**Equus caballus HMOX2 (heme oxygenase (biliverdin-producing))**

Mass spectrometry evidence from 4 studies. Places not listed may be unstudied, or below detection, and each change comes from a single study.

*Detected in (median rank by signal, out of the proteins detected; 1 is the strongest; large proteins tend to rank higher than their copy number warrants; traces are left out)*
- right atrium | #1000 of 4800 (1 study)
- right ventricle | #1000 of 4600 (1 study)
- left ventricle | #1100 of 3600 (2 studies, 790 to 1500)
- left atrium | #1200 of 3800 (2 studies, 850 to 1600)
- myofibroblasts | #1300 of 3200 (1 study)
- superficial digital flexor tendon | #2000 of 4600 (1 study)
- common digital extensor tendon | #1800 of 3800 (1 study)
- deep digital flexor tendon | #2200 of 3900 (1 study)